Proteome of the Chlamydomonas reinhardtii raif1 mutant compared with wild type after 24 hours in the dark

RAIF1 is a conserved chloroplast protein that the study connects to the accumulation of chloroplast ATP synthase subunits. A raif1 mutant and its parental wild type, CC-5415, were grown in acetate-containing TAP medium, then kept in darkness for 24 hours. Whole-cell proteins were then measured and compared.

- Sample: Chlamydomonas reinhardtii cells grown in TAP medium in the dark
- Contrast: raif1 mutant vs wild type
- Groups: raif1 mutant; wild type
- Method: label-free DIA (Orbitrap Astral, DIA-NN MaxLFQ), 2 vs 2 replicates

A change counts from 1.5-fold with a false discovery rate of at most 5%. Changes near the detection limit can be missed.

Of 10774 proteins tested, 5 were higher and 23 lower in “raif1 mutant” than in “wild type”.

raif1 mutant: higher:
gene,description,fold change,consistent replicates
CHLRE_14g617400v5,SHSP domain-containing protein,14×,2/2
CHLRE_08g375450v5,Uncharacterized protein,7.5×,2/2
CHLRE_16g661750v5,Calcium/calmodulin-dependent protein kinase II association-domain domain-containing protein,6.3×,2/2
CHLRE_05g246000v5,Uncharacterized protein,6.2×,2/2
CHLRE_17g700750v5,GPR1/FUN34/yaaH family protein,3.9×,2/2

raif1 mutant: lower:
id,protein,fold change,consistent replicates
CAH1,Carbonic anhydrase 1,34×,2/2
CHLRE_16g681238v5,TrmE-type G domain-containing protein,22×,2/2
Cre05.g248400_4532.1.p,,12×,2/2
CreCp.g802327_4532.1.p,,9.1×,2/2
CHLRE_12g492600v5,FAS1 domain-containing protein,6.9×,2/2
ATPF2,"ATP synthase subunit b', chloroplastic",6.6×,2/2
CreCp.g802318_4532.1.p,,5.9×,2/2
Cre03.g176833_4532.1.p,,5.5×,2/2
CHLRE_01g023300v5,Gfo/Idh/MocA-like oxidoreductase N-terminal domain-containing protein,5.2×,2/2
CHLRE_03g151450v5,Fe2OG dioxygenase domain-containing protein,4.9×,2/2
CHLRE_03g169250v5,Fe2OG dioxygenase domain-containing protein,4.8×,2/2
CHLRE_08g360550v5,Copper-containing nitrite reductase,4.7×,2/2
CHLRE_14g615750v5,EF-hand domain-containing protein,4.5×,2/2
CHLRE_12g488450v5,Uncharacterized protein,4.3×,2/2
Cre13.g801510_4532.1.p,,4.3×,2/2
CHLRE_08g374400v5,Probable cytosolic iron-sulfur protein assembly protein CIAO1 homolog,4.1×,2/2
CHLRE_11g467594v5,Uncharacterized protein,3.9×,2/2
CHLRE_05g243450v5,Galactose oxidase-like Early set domain-containing protein,3.6×,2/2
CreCp.g802314_4532.1.p,,3.5×,2/2
CHLRE_03g205650v5,Ubiquitin-like domain-containing protein,3.2×,2/2
CHLRE_16g662600v5,Uncharacterized protein,3.2×,2/2
CHLRE_03g192350v5,Kelch repeat protein,3.1×,2/2
CHLRE_03g155750v5,C-type lectin domain-containing protein,2.8×,2/2

The chloroplast ATP synthase subunit b' is among the proteins lower in the mutant, which fits a role for RAIF1 in ATP synthase accumulation. The largest drop is in carbonic anhydrase 1, a periplasmic enzyme whose level is known to respond strongly to growth conditions. A complemented strain expressing RAIF1-Venus largely resembles wild type for these proteins, supporting that the differences stem from loss of RAIF1 and not from unrelated strain differences.